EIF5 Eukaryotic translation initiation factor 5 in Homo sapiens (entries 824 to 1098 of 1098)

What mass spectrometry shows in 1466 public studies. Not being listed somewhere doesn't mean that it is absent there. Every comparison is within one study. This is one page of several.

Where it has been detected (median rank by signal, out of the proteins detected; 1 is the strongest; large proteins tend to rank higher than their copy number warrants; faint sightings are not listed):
meninges; rank 2200 of 3100 (1 study)
low-grade serous ovarian cancer cells; rank 2400 of 3400 (1 study)
D283 Med cells; rank 4000 of 9600 (1 study)

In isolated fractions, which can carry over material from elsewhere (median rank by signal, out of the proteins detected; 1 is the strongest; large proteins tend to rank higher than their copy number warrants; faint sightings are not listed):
T-47D cells, extracellular vesicles; rank 100 of 690 (1 study)
fibroblasts, cytosol; rank 340 of 6100 (1 study)
fibroblasts, cytosol (Homo sapiens with Murine respirovirus); rank 350 of 5900 (1 study)
K562 cells, NP-40-soluble fraction; rank 400 of 5400 (1 study)
fibroblasts, organelles; rank 470 of 6700 (1 study)
fibroblasts, organelles (Homo sapiens with Murine respirovirus); rank 480 of 6700 (1 study)
MDS-L cells, nucleus; rank 300 of 2400 (1 study)
prostate cancer cells, culture medium; rank 410 of 3600 (2 studies, 140 to 680)
naive pluripotent stem cells, chromatin; rank 530 of 5600 (1 study)
HEK293F cells, cytoplasm; rank 540 of 5700 (1 study)
MEG-01 cells, secretome; rank 340 of 2300 (1 study)
pancreatic cancer cell lines, culture medium; rank 460 of 4100 (1 study)
OVCAR-8 cells, cell surface; rank 270 of 1300 (1 study)
BLaER1 cells, chromatin; rank 530 of 4800 (1 study)
engineered vascular tissue, soluble extract; rank 730 of 8100 (1 study)
pancreatic cancer cells, culture medium; rank 300 of 1300 (1 study)
pancreatic cancer stem cells, culture medium; rank 310 of 1400 (1 study)
WI-26 fibroblasts, culture medium; rank 370 of 2000 (1 study)
HEK293F cells, cytosol; rank 450 of 2900 (1 study)
blood, depleted of abundant proteins; rank 270 of 1100 (1 study)
HEK293 cells, soluble fraction; rank 550 of 4300 (1 study)
lung cancer cell lines, culture medium; rank 550 of 4100 (1 study)
HEK293 cells, cytosol; rank 510 of 3500 (1 study)
IMR-90 cells, insoluble fraction; rank 770 of 7300 (1 study)
NCI-H358 cells in decellularized lung scaffold, extracellular matrix extract (Homo sapiens with Rattus norvegicus); rank 500 of 3000 (1 study)
foreskin fibroblasts, cytoplasm; rank 700 of 5900 (1 study)
brain microvascular endothelial cells, extracellular vesicles; rank 500 of 2900 (1 study)
blood plasma, depleted of abundant proteins; rank 450 of 2200 (1 study)
LS1034 cells, culture medium; rank 730 of 5700 (1 study)
colorectal cancer cell lines, culture medium; rank 620 of 4100 (1 study)
BEAS-2B cells, nucleus; rank 580 of 3600 (1 study)
16HBE14o- cells, microvesicles; rank 610 of 3800 (1 study)
HD-MB03 cells, nucleus; rank 460 of 2200 (1 study)
MDA-MB-231 cells, cytosol; rank 650 of 4200 (1 study)
SiHa cells, cytoplasm; rank 470 of 2200 (1 study)
Huh7 cells, culture medium; rank 380 of 1400 (1 study)
cancer-associated fibroblasts, culture medium; rank 680 of 4100 (1 study)
MIA PaCa-2 cells, culture medium; rank 550 of 2600 (2 studies, 480 to 620)
A549 cells, early endosomes (Homo sapiens with Influenza A virus); rank 940 of 7400 (1 study)
SW480 cells, culture medium; rank 800 of 5100 (1 study)
Huh7 cells, cytoplasm; rank 850 of 5700 (1 study)
MIA PaCa-2 cells, soluble fraction; rank 500 of 2000 (1 study)
Expi293F cells, extracellular vesicles; rank 600 of 2900 (1 study)
iPSC-derived cardiac fibroblast matrix, decellularized extracellular matrix; rank 860 of 5700 (1 study)
HEK293 cells, nucleoplasm; rank 700 of 3700 (2 studies, 510 to 900)
HBEC34-KT cells, culture medium; rank 830 of 5000 (1 study)
iPSC-derived cortical neurons, insoluble fraction; rank 670 of 3200 (1 study)
BEAS-2B cells, cytoplasm; rank 740 of 3800 (1 study)
HS-5 cells, culture medium; rank 530 of 1900 (1 study)
MIA PaCa-2 cells, membranes; rank 600 of 2300 (1 study)
fetal cortex cerebroids, cellular CHAPS-soluble fraction; rank 650 of 2700 (1 study)
C-33 A cells, cytoplasm; rank 610 of 2300 (1 study)
HNSCC cell lines, culture medium; rank 700 of 3000 (1 study)
HCT116 cells, cytoplasm; rank 720 of 3000 (2 studies, 510 to 920)
A549 cells, late endosomes (Homo sapiens with Influenza A virus); rank 1100 of 7200 (1 study)
kidney organoids, cellular fraction; rank 870 of 4100 (1 study)
HUVEC, culture medium; rank 760 of 3100 (1 study)
HIPEC cells, extracellular vesicles (Homo sapiens with Human betaherpesvirus 5); rank 650 of 2300 (1 study)
HEK293T cells, FUS droplets; rank 660 of 2400 (1 study)
LNCaP cells, extracellular vesicles; rank 850 of 3800 (1 study)
virions (Zaire ebolavirus with Homo sapiens); rank 790 of 3300 (1 study)
HCT116 cells, culture medium; rank 680 of 2500 (1 study)
iPSC-derived astrocytes, extracellular vesicles; rank 830 of 3600 (1 study)
16HBE14o- cells, microvesicles (Homo sapiens with Mycobacteroides abscessus); rank 960 of 4500 (1 study)
PC-3 cells, extracellular vesicles; rank 860 of 3600 (1 study)
HEK293T cells, lysosomes; rank 770 of 2700 (1 study)
KG-1a cells, SMA-resistant membranes; rank 780 of 2700 (1 study)
pancreatic cancer cell lines, nucleus; rank 800 of 2800 (1 study)
iPSC-derived astrocytes, extracellular vesicles (Homo sapiens with JC polyomavirus); rank 910 of 3600 (1 study)
Jurkat cells, extracellular vesicles; rank 1000 of 4600 (1 study)
KM12L4a cells, culture medium; rank 820 of 2700 (1 study)
NGP cells, plasma membrane; rank 1200 of 5500 (1 study)
angular gyrus, Sarkosyl-soluble fraction; rank 1000 of 4000 (1 study)
pancreatic cancer cell lines, cell surface; rank 970 of 3600 (1 study)
HEK293T cells, microsomes; rank 1300 of 6400 (1 study)
vascular smooth muscle cells, extracellular vesicles; rank 1100 of 3900 (1 study)
rhabdomyosarcoma cells, membranes; rank 1200 of 4500 (1 study)
engineered vascular tissue, ECM-enriched extract (guanidine); rank 1600 of 7800 (1 study)
angular gyrus, sarkosyl-insoluble fraction; rank 1500 of 7500 (1 study)
ASC52telo cells, extracellular vesicles; rank 1100 of 3700 (1 study)
NB-EBC1 cells, plasma membrane; rank 1300 of 5000 (1 study)
brain white matter, myelin; rank 1200 of 4600 (1 study)
HEK293T cells, extracellular vesicles; rank 1200 of 4200 (1 study)
IMR-5 cells, plasma membrane; rank 1300 of 4500 (1 study)
fibroblasts, nucleus; rank 1500 of 6600 (1 study)
fibroblasts, nucleus (Homo sapiens with Murine respirovirus); rank 1600 of 6600 (1 study)
cerebral cortex, synaptoneurosomes; rank 1500 of 5400 (1 study)
IMR-90 cells, soluble fraction; rank 1700 of 7100 (1 study)
LAPC-4 cells, extracellular vesicles; rank 1600 of 5600 (1 study)

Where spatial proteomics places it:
cytosol; NCI-H2009 cells, SGBS adipocytes, THP-1 cells, iNeurons
cytoplasm; MRC-5 cells, fibroblasts, liver, HCT116 cells

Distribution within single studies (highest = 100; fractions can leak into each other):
HCC1937 cells 100, LCC2 cells 94, SK-BR-3 cells 83, MCF7 cells 78, down to HCC1569 cells 56
neural progenitor cells 100, induced pluripotent stem cells 81, cortical neurons 45
KG-1a cells 100, MM6 cells 84, Mono-Mac-6 cells 65, KG-1 cells 64, down to SKM-1 cells 24
MIA PaCa-2 cells 100, PL45 cells 71, AsPC-1 cells 64, Hs 766T cells 47
PLC/PRF/5 cells 100, HuH-6 cells 84, Huh7 cells 82, SNU-182 cells 78, down to HLF cells 45
NCI-H2030 cells 100, BLM cells 79, MCF7 cells 64, SK-MEL-147 cells 61, down to SK-MEL-2 cells 49
U266 cells extracellular vesicles 100, H929 cells extracellular vesicles 49, MM.1S cells extracellular vesicles 13
SW1990 cells 100, HPAC cells 30, MIA PaCa-2 cells 26, AsPC-1 cells 24, down to PANC-1 cells 16
PLC/PRF/5 cells 100, Huh-6 cells 85, Huh7 cells 82, SNU-182 cells 78, down to HLF cells 45
NCI-H1437 cells culture medium 100, NCI-H1975 cells culture medium 85, NCI-H23 cells culture medium 45
GIN28 cells 100, GIN31 cells 60, GIN8 cells 49, astrocytes 28
GIN28 cells membranes 100, GIN31 cells membranes 69, GIN8 cells membranes 68, astrocytes membranes 39
SK-OV-3 cells 100, JHOC-5 cells 92, NIH:OVCAR-3 cells 86, ES-2 cells 85, down to KURAMOCHI cells 39
fractions of HEK293T cells: whole 100, microsomes 77, REEP5-positive ER membrane vesicles 52
fractions of HEK293T cells: whole 100, microsomes 71, SEC61b-positive ER membrane vesicles 46
fractions of aorta: anion exchange early peak 100, anion exchange late peak 70, whole extract 18
fractions of MDA-MB-231 cells: large extracellular vesicles 100, small extracellular vesicles 66, blebbisomes 35, motile vesicles 33

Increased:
vemurafenib (24 h) vs untreated [human A375 melanoma cells]: 1.6× (n=3)
tubercidin vs DMSO, SARS-CoV-2 infected [human A549-ACE2 cells]: 1.5× (n=4)
SARS-CoV-2 infection vs mock [primary human brain astrocytes cultured from healthy cortical tissue]: 1.3× (n=3)
ERRα shRNA knockdown vs control shRNA [human Caki-1 clear cell renal carcinoma cells]: 1.8× (n=3)
SARS-CoV-2 infection (24 h) vs mock [human Calu-3 cells]: 1.6× (n=3)
FBL knockdown vs scrambled control, 96 h [cultured human cells]: 1.4× (n=3)
auxin-induced UPF1 depletion (24 h) vs DMSO [human HCT116 cells with auxin-inducible degron-tagged UPF1]: 1.7× (n=4)
CSC-enriched spheroids in serum-free 3D culture vs adherent parental cells in serum-containing medium [human HCT116 colorectal cancer cells]: 1.6× (n=3)
doxycycline-induced SPG7 E409Q vs uninduced (DMSO) [human HEK cells with inducible His-tagged SPG7]: 1.7× (n=5)
MG132 vs DMSO in complete medium [human HEK293T cells]: 1.7× (n=4)
MG132 vs DMSO in cysteine-free medium [human HEK293T cells]: 1.6× (n=4)
MARCHF6 knockout vs non-targeting control [human HEK293T cells]: 1.4× (n=3)
elesclomol with CuCl2 vs vehicle (DMSO) [human HT-1080 fibrosarcoma cells]: 1.4× (n=3)
dengue virus 2 infection vs mock, in empty-vector control cells [human Huh7.5 hepatoma cells transduced with lentivirus]: 1.9× (n=5)
day 7 vs day 0 of differentiation [human imBMEP-A immortalized bone marrow erythroid progenitor cells]: 1.5× (n=8)
Crohn's disease vs healthy control [intestinal biopsies (ileum or colon) from newly diagnosed, treatment-naive patients and healthy controls]: 1.5× (n=67)
doxycycline-induced expanded PABPN1 (Ala16) vs vehicle [soluble nuclear fraction of human MB135 myoblasts with inducible PABPN1 Ala16]: 1.6× (n=3)
FGF2 (24 h) vs control [human MCF-7 breast cancer cells]: 2.2× (n=3)
FGF4 (24 h) vs control [human MCF-7 breast cancer cells]: 1.9× (n=3)
long-term estrogen-deprived (LTED) vs parental, both serum-starved and unstimulated [human MCF7 breast cancer cells]: 1.6× (n=3)
TR-57 (150 nM, 48 h) vs DMSO vehicle [human MDA-MB-231 triple-negative breast cancer cells]: 1.6× (n=11)
CPYPP (10 µM, 24 h) vs untreated [human MDA-MB-435 cells]: 1.6× (n=2)
PC3 prostate cancer cells vs benign RWPE-1 cells, both in MEM [human PC3 prostate cancer cells vs human RWPE-1 benign prostate epithelial cells]: 1.7× (n=3)
12 h after enzymatic dissociation vs undissociated monolayer [human induced pluripotent stem cell-derived retinal pigment epithelium monolayers]: 1.6× (n=3)
48 h after enzymatic dissociation vs undissociated monolayer [human induced pluripotent stem cell-derived retinal pigment epithelium monolayers]: 1.4× (n=3)
10 µM TBBPA vs DMSO (4 days) [in vitro differentiated human SGBS adipocytes]: 1.5× (n=4)
10 µM TCBPA vs DMSO (4 days) [in vitro differentiated human SGBS adipocytes]: 1.5× (n=4)
10 µM TBBPA vs DMSO (8 days) [in vitro differentiated human SGBS adipocytes]: 2.1× (n=4)
10 µM TCBPA vs DMSO (8 days) [in vitro differentiated human SGBS adipocytes]: 1.8× (n=4)
TNF plus cycloheximide (24 h) vs before treatment [culture supernatant of human THP-1 cells]: 2.7× (n=4)
doxycycline withdrawal for 7 days vs doxycycline maintained for 7 days [human TREx-293 cells with conditional Ku70 knockout (endogenous Ku70 knocked out, Ku70-HA expressed under doxycycline control)]: 1.5× (n=3)
U266 EVs vs MM.1s EVs [extracellular vesicles from human U266 multiple myeloma cells vs extracellular vesicles from human MM.1s multiple myeloma cells]: 7.9× (n=3)
32 °C vs 37 °C in CPSF6 knockdown cells [human U-2 OS osteosarcoma cells]: 1.5× (n=4)

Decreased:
6 Gy irradiation (48 h) vs untreated, in PBRM1 knockout cells [human 1BR3-hTERT immortalized fibroblasts]: 1.4× (n=2)
riboflavin-deficient vs 1 µM riboflavin medium, 144 h [human A375 melanoma cells]: 1.7× (n=5)
actinomycin D + nutlin-3a vs untreated [human A549 lung carcinoma cells (lysate)]: 2× (n=3)
adipogenic differentiation (14 days) vs undifferentiated [human bone marrow-derived mesenchymal stromal cells expanded in culture]: 2.7× (n=5)
doxycycline-induced EWSR1-FLI1 knockdown vs untreated [human CHLA-10 Ewing sarcoma cells with doxycycline-inducible EWSR1-FLI1 shRNA]: 1.6× (n=3)
neurons vs neural progenitor cells [cortical neurons differentiated from human induced pluripotent stem cells vs neural progenitor cells differentiated from human induced pluripotent stem cells]: 2.3× (n=6)
120 days of differentiation vs undifferentiated stem cells [human neocortex-derived neuroepithelial stem cell cultures]: 1.9× (n=2)
cerebral amyloid angiopathy vs non-demented controls (Braak 0-3) [frontal cortex tissue homogenates from human donors]: 2.1× (n=5)
gefitinib-resistant HCC827/GR vs parental HCC827 [human HCC827 lung adenocarcinoma cells]: 2× (n=3)
cPDS vs untreated [human HEK293T cells]: 1.5× (n=5)
cysteine-free vs cysteine-containing medium, LRRC58 siRNA [human HEK293T cells]: 1.6× (n=3)
ionizing radiation-induced senescence vs proliferating cells [human hTERT RPE-1 retinal pigment epithelial cells]: 2× (n=4)
Inflachromene (5 days) vs untreated [proliferative early-passage human IMR90 lung fibroblasts]: 1.7× (n=3)
Ngn2-induced neurons (18 days) vs hiPSCs [human hiPSC-derived Ngn2-induced neurons vs human hiPSCs]: 4.2× (n=2)
day 1 vs day 0 of neuronal differentiation [H9 human embryonic stem cells differentiating into induced neurons by NGN2 induction]: 1.9× (n=2)
day 2 vs day 0 of neuronal differentiation [H9 human embryonic stem cells differentiating into induced neurons by NGN2 induction]: 2.5× (n=2)
day 4 vs day 0 of neuronal differentiation [H9 human embryonic stem cells differentiating into induced neurons by NGN2 induction]: 3× (n=2)
day 6 vs day 0 of neuronal differentiation [H9 human embryonic stem cells differentiating into induced neurons by NGN2 induction]: 2.3× (n=2); this study has 3 more such comparisons
9 days of differentiation vs undifferentiated iPSCs [human iPSC-derived NGN2-induced glial-free excitatory neurons (igNeurons) differentiated from iPSCs]: 2× (n=3)
day 40 neurons vs undifferentiated iPSCs [human iPSC-derived NGN2-induced glial-free excitatory neurons (igNeurons) differentiated from iPSCs]: 2.7× (n=3)
day 14 of neuronal induction vs undifferentiated iPSCs [human iPSC-derived cells carrying doxycycline-inducible NGN2, cultured feeder-free]: 1.9× (n=3)
day 17 of differentiation vs day 0 [human induced pluripotent stem cells differentiated into keratinocytes in culture]: 1.6× (n=5)
day 7 of neuronal differentiation vs undifferentiated iPSCs [human KOLF2.1J iPSCs differentiated into neurons in culture]: 2.2× (n=5)
day 10 of neuronal differentiation vs undifferentiated iPSCs [human KOLF2.1J iPSCs differentiated into neurons in culture]: 2.1× (n=5)
day 14 of neuronal differentiation vs undifferentiated iPSCs [human KOLF2.1J iPSCs differentiated into neurons in culture]: 2.1× (n=5)
day 21 of neuronal differentiation vs undifferentiated iPSCs [human KOLF2.1J iPSCs differentiated into neurons in culture]: 1.9× (n=5)
day 28 of neuronal differentiation vs undifferentiated iPSCs [human KOLF2.1J iPSCs differentiated into neurons in culture]: 1.6× (n=5)
day 5 vs day 3 of doxycycline-induced NGN3 differentiation [human NGN3-inducible iPSC-derived neurons (NGN3m line) differentiated in culture]: 1.6× (n=3)
day 7 of differentiation vs day 0 iPSCs [human Ff-I01 iPSCs differentiated into hepatocyte-like cells in 2D culture]: 1.7× (n=3)
day 9 of differentiation vs day 0 iPSCs [human Ff-I01 iPSCs differentiated into hepatocyte-like cells in 2D culture]: 1.3× (n=3)
day 11 of differentiation vs day 0 iPSCs [human Ff-I01 iPSCs differentiated into hepatocyte-like cells in 2D culture]: 1.7× (n=3)
day 13 of differentiation vs day 0 iPSCs [human Ff-I01 iPSCs differentiated into hepatocyte-like cells in 2D culture]: 1.9× (n=3)
day 17 of differentiation vs day 0 iPSCs [human Ff-I01 iPSCs differentiated into hepatocyte-like cells in 2D culture]: 2.4× (n=2)
PMA vs untreated, in SNORD127-inactivated cells [human K562 cells with SNORD127 gene inactivated]: 1.7× (n=3)
PMA vs untreated, in SNORD98-inactivated cells [human K562 cells with SNORD98 gene inactivated]: 1.5× (n=4)
PMA vs untreated, in SNORD91A-inactivated cells [human K562 cells with SNORD91A gene inactivated]: 1.6× (n=4)
10 nM R1881 vs ethanol vehicle [human LNCaP cells grown in charcoal-stripped serum medium]: 1.8× (n=3)
cisplatin-resistant vs cisplatin-sensitive [human MDA-MB-231 triple-negative breast cancer cells]: 2× (n=3)
cisplatin-resistant vs cisplatin-sensitive [human MDA-MB-231 triple-negative breast cancer cells]: 1.8× (n=3)
palbociclib (7 days) vs DMSO, in serum-containing medium [human MDA-MB-231 breast cancer cells]: 2.3× (n=2)
palbociclib (7 days) vs DMSO, serum-free medium for the last 24 h [human MDA-MB-231 breast cancer cells]: 1.7× (n=3)
wild-type COX4I1 cDNA vs empty vector [mitochondria isolated from COX4I1-knockout human MOLM-13 leukemia cells]: 1.8× (n=3)
ALKAL2 with lorlatinib vs ALKAL2 alone, 24 h [human NB1 neuroblastoma cells]: 1.7× (n=2)
pancreatoblastoma vs normal [formalin-fixed paraffin-embedded pancreas tissue from people]: 1.5× (n=9)
pancreatic ductal adenocarcinoma vs normal [formalin-fixed paraffin-embedded pancreas tissue from people]: 1.7× (n=9)
5 uM brequinar (24 h) vs DMSO [human PaTu-8902 pancreatic cancer cells]: 1.4× (n=3)
doxycycline-induced EWSR1-FLI1 knockdown vs untreated [human POE Ewing sarcoma cells with doxycycline-inducible EWSR1-FLI1 shRNA]: 1.5× (n=3)
doxycycline-induced EWSR1-FLI1 knockdown vs untreated [human RD-ES Ewing sarcoma cells with doxycycline-inducible EWSR1-FLI1 shRNA]: 1.5× (n=3)
day 3 vs day 0 of neuronal induction, 2D culture [human ReNcell neural stem cells differentiated into neurons]: 1.6× (n=2)
day 8 vs day 0 of neuronal induction, 2D culture [human ReNcell neural stem cells differentiated into neurons]: 1.4× (n=2)
day 18 vs day 0 of neuronal induction, 2D culture [human ReNcell neural stem cells differentiated into neurons]: 1.5× (n=2)
day 18 vs day 0 of neuronal induction, 3D culture [human ReNcell neural stem cells differentiated into neurons]: 1.4× (n=2)
differentiated vs undifferentiated, wild type [human SH-SY5Y neuroblastoma cells]: 1.6× (n=3)
retinoic acid in 10% FBS for 6 days vs undifferentiated [human SH-SY5Y neuroblastoma cells]: 1.5× (n=3)
2 days after wounding vs 1 day after wounding [full-thickness skin biopsies from leg wounds of healthy older adults]: 1.3× (n=14)
SW620 vs SW480 cells [human SW620 colorectal adenocarcinoma cells vs human SW480 colorectal adenocarcinoma cells]: 1.7× (n=3)
Sertoli cell only syndrome vs obstructive azoospermia with normal spermatogenesis [formalin-fixed paraffin-embedded testis biopsies from men with azoospermia]: 2.4× (n=9)
TA shRNA knockdown vs no knockdown, both with doxycycline for 9 days [human WaGa Merkel cell carcinoma cells]: 1.6× (n=3)
aging vs control [human WI-38 fibroblast cells]: 1.8×

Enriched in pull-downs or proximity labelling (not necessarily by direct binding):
FLAG-AK2 pull-down vs empty vector pull-down, both SDA crosslinked in cells [anti-FLAG pull-downs from human 293 cells transfected with FLAG-AK2 vs anti-FLAG pull-downs from human 293 cells transfected with empty vector]: 2.2× (n=3)
KRAS G12V PhastID pull-down vs no-bait control [PhastID proximity-labeling streptavidin pull-downs from human A549 cells]: 4× (n=3)
6psHA pull-down vs biotin alone [pull-downs with NeutrAvidin beads from lysates of human bone marrow stromal cells]: 2.3× (n=5)
RNA4.9 sense probe vs antisense probe [lncRNA RAP-MS pull-downs from human foreskin fibroblasts lytically infected with HCMV Toledo]: quantified only in RNA4.9 sense (n=2)
IQGAP3 promoter region 1 DNA pull-down vs control pull-down [biotinylated DNA pull-downs from nuclear extracts of human glioblastoma stem cells]: 9.6× (n=2)
IQGAP3 promoter region 2 DNA pull-down vs control pull-down [biotinylated DNA pull-downs from nuclear extracts of human glioblastoma stem cells]: 8.7× (n=2)
RPN11-tag pull-down vs untagged wild-type control, both crosslinked [streptavidin pull-downs from human HCT116 cells]: 2.3× (n=2)
BirA*-FLAG-HDLBP induced (doxycycline) vs uninduced, both with biotin [streptavidin pull-downs of biotinylated proteins from human HEK293 Flp-In T-REx cells carrying BirA*-FLAG-HDLBP]: 52× (n=2)
TurboID-UPF3B wild type vs TurboID control [proximity-labelled proteins in human Flp-In T-REx 293 UPF3B knockout cells]: 3× (n=3)
RNPS1 C-terminal deletion-TurboID vs NLS-TurboID control [streptavidin pull-downs of biotinylated proteins from human HEK293 Flp-In T-REx cells expressing FLAG-TurboID constructs]: quantified only in RNPS1 DelC (n=4)
INTS13 C-terminal deletion pull-down vs GFP control, normal growth [tandem affinity purifications from human HEK Flp-In cells]: quantified only in INTS13 normal (n=4)
INTS13 C-terminal deletion pull-down vs GFP control, EGF stimulation [tandem affinity purifications from human HEK Flp-In cells]: quantified only in INTS13 EGF (n=4)
anti-CCT3 IP vs mock IgG IP, cytoplasmic fraction [pull-downs from the cytoplasmic fraction of DSP-crosslinked human HEK293-F cells]: quantified only in cytoplasm CCT3 (n=4)
TurboID-RNF10 (24 h) pull-down vs TurboID-eGFP (6 h induction) pull-down [streptavidin pull-downs of biotinylated proteins from human HEK293 Flp-In cells expressing TurboID-RNF10 vs streptavidin pull-downs of biotinylated proteins from human HEK293 Flp-In cells expressing TurboID-eGFP]: 4.1× (n=3)
1 uM Rabazi probe vs 1 uM rabeprazole without azide [probe-labelling pull-downs from human HEK293 MSR cells]: 2.2× (n=3)
10 uM Rabazi probe vs 10 uM rabeprazole without azide [probe-labelling pull-downs from human HEK293 MSR cells]: 8.9× (n=3)
Myc-BirA*-PARP-7 proximity labeling vs GFP-PARP-7 control [NeutrAvidin pull-downs of biotinylated proteins from human HEK293T cells overexpressing PARP-7 fusion proteins]: quantified only in BirA*-PARP-7 (n=2)
Ap3A photoaffinity probe with UV vs beads only [streptavidin pull-downs from human HEK293T cell lysate]: quantified only in Ap3A probe (n=3)
Ap3A photoaffinity probe vs control compound con-1 [streptavidin pull-downs from human HEK293T cell lysate]: quantified only in Ap3A probe (n=3)
APEX2-HspB2 with equimolar HspB3 vs APEX2-NLS control [streptavidin pull-downs of biotinylated proteins from human HEK293T cells]: 3.8× (n=2)
VPS72 antibody IP vs GFP antibody IP [native mononucleosome chromatin immunoprecipitates from human HEK293T cells]: quantified only in VPS72 IP (n=2)
probe 2 vs Navtemadlin alone without probe [streptavidin-enriched proteins from human SJSA-1 cells photo-crosslinked with clickable probes]: quantified only in Probe 2 (n=4)
probe PP-2 vs parent compound without probe [biotin-neutravidin enrichments of photo-crosslinked, clicked proteins from human SJSA-1 osteosarcoma cells]: quantified only in probe (n=4)
poly(I:C) vs poly(C) [nucleic acid affinity pull-downs from lysates of human THP-1 cells]: quantified only in poly(I:C) (n=4)

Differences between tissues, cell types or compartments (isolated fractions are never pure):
primary adipocytes vs stromal vascular fraction [Homo sapiens]: 1.8× higher (n=7)
anion exchange late peak vs protein extract [guanidine-HCl extracts of thoracic aortic aneurysm tissue from patients]: 3.8× higher (n=3)
anion exchange early peak vs protein extract [guanidine-HCl extracts of thoracic aortic aneurysm tissue from patients]: 5.3× higher (n=3)
density fraction 4 (endo-lysosomal-enriched EVs) vs fraction 1 (plasma membrane-enriched EVs) [extracellular vesicles isolated by density gradient from postmortem brain tissue of individuals with Alzheimer's disease]: 1.6× higher (n=8)
nucleus vs cytosol, resting cells [Homo sapiens CD4+ T cells]: 6.2× lower (n=3)
membrane/organelle fraction vs cytosol, resting cells [Homo sapiens CD4+ T cells]: 3.3× lower (n=3)
isolated cerebral vessels vs bulk cortical tissue [cortical brain tissue of healthy adult humans]: 4.2× lower (n=4)
nucleus vs cytoplasm in mock-infected cells [Homo sapiens cultured cells]: 1.6× lower (n=4)
supermeres vs extracellular vesicle pellet, 3D culture [conditioned medium of human DiFi colorectal cancer cells]: 6.6× lower (n=3)
nuclear vs cytoplasmic fraction, mock-infected [Homo sapiens foreskin fibroblasts]: 6.6× lower (n=3)
red HAVOC partition vs bulk section [FFPE IDH-wild-type glioblastoma tissue sections]: 1.8× lower (n=3)
nuclear fraction vs cytoplasmic fraction [Homo sapiens HEK293F cells]: 6.8× lower (n=4)
microsomes vs cell lysate [human HEK293T cells expressing cleavable epitope-tagged REEP5]: 1.3× lower (n=3)
microsomes vs cell lysate [human HEK293T cells expressing cleavable epitope-tagged SEC61b]: 1.4× lower (n=3)
neurites vs somata, wild-type ZNF804A [Homo sapiens iPSC-derived cortical neurons]: 1.7× higher (n=5)
KURAMOCHI vs OVSAHO cells [Homo sapiens]: 1.7× lower (n=6)
KURAMOCHI vs NIHOVCAR3 cells [Homo sapiens]: 2.2× lower (n=6)
MCF-7 vs HEK293 cells [Homo sapiens]: 2× higher (n=3)
MoVes vs small EVs [extracellular vesicles from human MDA-MB-231 breast cancer cells]: 1.9× lower (n=3)
islets vs exocrine tissue, non-pregnant [Homo sapiens]: 1.5× lower (n=6)
PC3 vs 22RV1 cells, both vehicle controls in full medium [Homo sapiens]: 3.6× higher (n=2)
RKO cells vs iPSCs [Homo sapiens]: 1.4× higher (n=3)
extracellular vesicles vs whole cell lysate [Homo sapiens trophectoderm stem cells]: 1.7× higher (n=6)

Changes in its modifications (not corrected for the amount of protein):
S10 phosphorylation (P55010): 10% serum (10 min) vs untreated [human cardiac myocytes (HCM) in culture]: 2.3× higher (n=4)
S10 phosphorylation (P55010): cisplatin for 24 h vs untreated, V5 control cells [human OVCAR5 ovarian cancer cells]: quantified only in V5 untreated (n=4)
S10 phosphorylation (P55010): cisplatin for 24 h vs untreated, V5-CT45 cells [human OVCAR5 ovarian cancer cells]: 2.7× lower (n=4)
S10 phosphorylation (P55010): USP7 inhibitor (2 h) vs untreated [human retinal pigment epithelial cells]: 2.7× higher (n=3)
S10 phosphorylation (P55010): USP7 inhibitor (4 h) vs untreated [human retinal pigment epithelial cells]: 2.4× higher (n=2)
S10 phosphorylation (P55010): okadaic acid vs untreated [human retinal pigment epithelial cells]: 3.3× higher (n=3)
S10 phosphorylation (P55010): LB-100 (4 µM, 12 h) vs untreated [human SW-480 colorectal adenocarcinoma cells]: 4.2× higher (n=4)
S229 phosphorylation (P55010): MRTX1257 (72 h) vs DMSO [human SW837 colorectal cancer cells]: 1.4× lower (n=4)
S389 phosphorylation (P55010): MRTX1257 (72 h) vs DMSO [human SW837 colorectal cancer cells]: 1.8× higher (n=4)
S389 and/or S390 phosphorylation (P55010): calcium ionophore-derived EVs (30 min) vs PBS [human HMEC-1 microvascular endothelial cells]: 2.3× higher (n=3)
S389 and/or S390 phosphorylation (P55010): okadaic acid vs untreated [human retinal pigment epithelial cells]: 1.4× lower (n=3)
S389 and/or S390 phosphorylation (P55010): 2 µM rosiglitazone vs solvent control [differentiated human SGBS adipocytes at day 12]: 5.9× higher (n=4)
S389 and/or S390 phosphorylation (P55010): differentiated adipocytes (solvent) vs preadipocytes [differentiated human SGBS adipocytes at day 12 vs human SGBS preadipocytes]: 25× lower (n=4)
S390 phosphorylation (P55010): MRTX1257 (24 h) vs DMSO [human SW837 colorectal cancer cells]: 1.5× higher (n=4)
S390 phosphorylation (P55010): MRTX1257 (72 h) vs DMSO [human SW837 colorectal cancer cells]: 1.8× higher (n=4)
S410 phosphorylation (P55010): vvDD-IL2 vaccinia virus infection vs mock [human PANC-1 pancreatic carcinoma cells]: 1.6× higher (n=4)
S410 phosphorylation (P55010): okadaic acid vs untreated [human retinal pigment epithelial cells]: 2.4× higher (n=3)
S8 phosphorylation (P55010): 10% serum (10 min) vs untreated [human DLD-1 cells]: 14× higher (n=4)
S8 phosphorylation (P55010): 10% serum (10 min) vs untreated [human HaCaT cells]: 17× higher (n=4)
S8 phosphorylation (P55010): 10% serum (10 min) vs untreated [human ML-1 cells]: 3.7× higher (n=4)
S8 phosphorylation (P55010): okadaic acid vs untreated [human retinal pigment epithelial cells]: 2.3× higher (n=3)
T117 phosphorylation (P55010): DYRK1A(WT)-SFB overexpression vs parental [human RPE-1 retinal pigment epithelial cells]: 7.3× lower (n=4)
T117 phosphorylation (P55010): kinase-dead DYRK1A(K188R)-SFB vs wild-type DYRK1A-SFB overexpression [human RPE-1 retinal pigment epithelial cells]: 6.7× higher (n=4)
T153 phosphorylation (P55010): Prostetin (250 nM, 1 h) vs DMSO, both stimulated with bFGF [human D425 medulloblastoma cells]: 2.9× lower (n=3)
Y313 phosphotyrosine (P55010): ETC-159 (56 h) vs vehicle [orthotopic xenograft tumours of human HPAF-II pancreatic cancer cells in NSG mice]: 1.8× higher (n=5)